## NCS2 Cytoplasmic tRNA 2-thiolation protein 2, Saccharomyces cerevisiae

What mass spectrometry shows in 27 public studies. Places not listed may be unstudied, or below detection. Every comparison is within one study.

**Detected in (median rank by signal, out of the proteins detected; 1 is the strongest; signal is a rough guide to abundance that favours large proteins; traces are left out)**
* cultured cells — rank 2300 of 3900 (25 studies, middle half 2100 to 2700)

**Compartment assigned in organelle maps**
* cytosol — yeast cells

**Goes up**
* Saccharomyces cerevisiae cells | 2 h recovery vs YPE growth, wild type | 1.8x (n=3)

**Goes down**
* wild-type Saccharomyces cerevisiae cells grown in SCD medium | tunicamycin (4 h) vs untreated | 4.8x (n=4)
* wild-type Saccharomyces cerevisiae cells grown in SCD medium | tunicamycin (4 h) vs untreated, in rpn4 deletion cells | 2.1x (n=4)
* whole-cell homogenate of Saccharomyces cerevisiae (strain SSY122) cells grown in SCD medium | 8 mM DTT (2 h) vs untreated | 1.6x (n=3)

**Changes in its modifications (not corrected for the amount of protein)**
* S177 phosphorylation (P53923): Saccharomyces cerevisiae cells grown in synthetic dextrose complete medium | rapamycin for 1 h vs untreated, in npr1 deletion cells | 2.8x higher (n=3)
* S177 phosphorylation (P53923): Saccharomyces cerevisiae wild-type cells grown in synthetic dextrose complete medium | nitrogen starvation vs exponential growth, wild type | 4.6x higher (n=6)
* S309 phosphorylation (P53923): Saccharomyces cerevisiae cells grown in synthetic dextrose complete medium | rapamycin for 1 h vs untreated, in npr1 deletion cells | 2.1x lower (n=3)
* S309 phosphorylation (P53923): Saccharomyces cerevisiae BY4741 cells | starvation vs exponential growth | 2.1x higher (n=2)